## LRRC40 (leucine rich repeat containing 40) in Equus caballus [ENSECAP00000017271]

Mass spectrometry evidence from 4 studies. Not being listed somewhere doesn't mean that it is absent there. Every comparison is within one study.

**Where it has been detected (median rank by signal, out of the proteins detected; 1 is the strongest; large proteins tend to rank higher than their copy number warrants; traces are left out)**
- articular cartilage | no. 1400 of 3000 (1 study)
- myofibroblasts | no. 1600 of 3200 (1 study)
- left ventricle | no. 2300 of 4500 (1 study)
- right ventricle | no. 2400 of 4600 (1 study)
- left atrium | no. 2500 of 4500 (1 study)
- right atrium | no. 2600 of 4800 (1 study)
- common digital extensor tendon | no. 2600 of 3800 (1 study)